Putative RNA-binding protein (At3g07810) in Arabidopsis thaliana

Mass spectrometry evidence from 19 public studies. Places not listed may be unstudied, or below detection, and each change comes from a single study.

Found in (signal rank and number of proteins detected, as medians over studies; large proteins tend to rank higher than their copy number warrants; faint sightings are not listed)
root — rank 2400 of 6600 (3 studies, 1200 to 5100)
seedling — rank 2200 of 5000 (7 studies, 1500 to 2900)
shoot — rank 2500 of 5000 (2 studies, 2000 to 3000)
leaf — rank 2200 of 3600 (2 studies, 2000 to 2500)
whole plant — rank 2700 of 4900 (3 studies, 2300 to 3100)
seed — rank 5200 of 7800 (1 study)

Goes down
carbon starvation vs control with carbon, in Arabidopsis thaliana Col-0 plants: 1.8× (n=4)
carbon starvation vs control with carbon, in atg5 knockout, in Arabidopsis thaliana plants: 3.8× (n=4)
nitrogen starvation vs control with nitrogen, in atg5 knockout, in Arabidopsis thaliana plants: 1.5× (n=4)
carbon starvation vs control with carbon, in atg8 nine-gene mutant, in Arabidopsis thaliana plants: 7.5× (n=4)
nitrogen starvation vs control with nitrogen, in atg8 nine-gene mutant, in Arabidopsis thaliana plants: 1.6× (n=4)

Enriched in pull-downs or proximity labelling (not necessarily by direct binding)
SPL-GFP anti-GFP pull-down vs input, in anti-GFP pull-downs from nuclear extracts of induced inflorescences of Arabidopsis thaliana pSPL:SPL-GFP pAP1:AP1-GR ap1 cal plants at 9 days after induction vs nuclear extracts of induced inflorescences of Arabidopsis thaliana pSPL:SPL-GFP pAP1:AP1-GR ap1 cal plants at 9 days after induction: 5.1× (n=4)
AtGRP7 RNA-bait pull-down vs empty beads, in pull-downs with beads from nucleoplasmic protein extract of Arabidopsis thaliana: 5.7× (n=4)
MSIL4-HA pull-down vs Col-0 control pull-down, in anti-HA pull-downs from Arabidopsis thaliana plants: 68× (n=2)